Title: asd (Aspartate-semialdehyde dehydrogenase) in Escherichia coli

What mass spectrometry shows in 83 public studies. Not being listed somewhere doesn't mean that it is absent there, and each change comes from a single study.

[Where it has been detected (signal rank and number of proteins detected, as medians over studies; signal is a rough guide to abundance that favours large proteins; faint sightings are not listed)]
* cultured cells (Escherichia coli with Piromyces finnis) [no. 210 of 1600 (1 study)]
* biofilm [no. 260 of 2100 (2 studies, 240 to 280)]
* cultured cells [no. 270 of 1600 (72 studies, middle half 180 to 400)]
* biofilm (Proteus mirabilis with Escherichia coli with Enterococcus faecalis) [no. 530 of 5700 (1 study)]
* biofilm (Proteus mirabilis with Escherichia coli) [no. 540 of 5300 (1 study)]
* adhered cells [no. 300 of 1000 (1 study)]
* cultured cells (Escherichia coli with Escherichia phage hildybeyeler) [no. 560 of 2400 (1 study)]
* cultured cells (Escherichia coli with Eggerthella lenta) [no. 420 of 1300 (1 study)]
* cultured cells (Escherichia coli with Escherichia virus T7) [no. 690 of 2700 (1 study)]

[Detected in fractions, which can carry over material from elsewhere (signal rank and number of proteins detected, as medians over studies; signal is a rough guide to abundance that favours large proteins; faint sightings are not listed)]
* cultured cells, soluble fraction [no. 22 of 2100 (1 study)]
* culture medium (Escherichia phage lambda with Escherichia coli) [no. 90 of 1500 (1 study)]
* cultured cells, insoluble fraction [no. 170 of 1900 (3 studies, 120 to 520)]
* cultured cells, protein aggregates [no. 270 of 2400 (1 study)]

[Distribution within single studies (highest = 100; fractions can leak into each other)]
* fractions of cultured cells: Tris-soluble fraction 100

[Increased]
* Escherichia coli K-12 DH5α cells grown in M9LB medium | early stationary phase vs exponential phase | 1.4x (n=3)
* Escherichia coli K-12 MG1655 cells grown in Gutnick minimal medium and nitrogen-starved for 24 h | hfq deletion vs wild type | 1.9x (n=3)
* Escherichia coli BLR(DE3) cells grown in Luria Bertani broth | stationary phase (22 h) vs exponential phase (3 h) | 2.3x (n=5)
* human SNU-C5 colorectal cancer cells | EPEC-0 infection (2 h) vs uninfected | 12x (n=2)
* human SNU-C5 colorectal cancer cells | EPEC-1 infection (2 h) vs uninfected | 63x (n=2)
* human SNU-C5 colorectal cancer cells | EPEC-2 infection (2 h) vs uninfected | 48x (n=2)
* human SNU-C5 colorectal cancer cells | EPEC-1 TirAA infection (2 h) vs uninfected | 79x (n=2)

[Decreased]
* Escherichia coli K-12 MG1655 cells grown in Gutnick minimal medium and nitrogen-starved for 24 h | sdsR deletion vs wild type | 1.6x (n=3)
* Escherichia coli ATCC 25922 grown to early stationary phase in Mueller-Hinton broth | nitroxoline-resistant mutant M10 vs wild type | 2.6x (n=4)
* Escherichia coli ATCC 25922 cells grown in LB to early stationary phase | corramycin (0.125x MIC) vs DMSO | 1.5x (n=4)
* Escherichia coli BW25113 cells grown in M9 minimal medium | glucose plus casamino acids vs glucose only, wild type | 3.1x (n=3)
* Escherichia coli BW25113 cells grown in M9 minimal medium | glucose plus casamino acids vs glucose only, argR deletion | 2.5x (n=3)
* Escherichia coli cells grown in M9 minimal medium | glucose plus casamino acids vs glucose only, strain LY177 | 3.5x (n=3)
* Escherichia coli BW25113 cells grown in Mueller Hinton broth, exponential phase | tolC ybjP double deletion vs wild type, exponential phase | 1.7x (n=3)

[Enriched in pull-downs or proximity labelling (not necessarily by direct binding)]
* soluble lysate of Escherichia coli on Ni-NTA columns | Resc4 pull-down vs column without bait | 3.2x (n=2)

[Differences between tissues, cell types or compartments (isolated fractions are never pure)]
* Escherichia coli K-12 MG1655 cells grown in LB to early stationary phase | Tris/Triton X-100-soluble fraction vs Tris-soluble fraction | quantified only in Tris-soluble (n=3)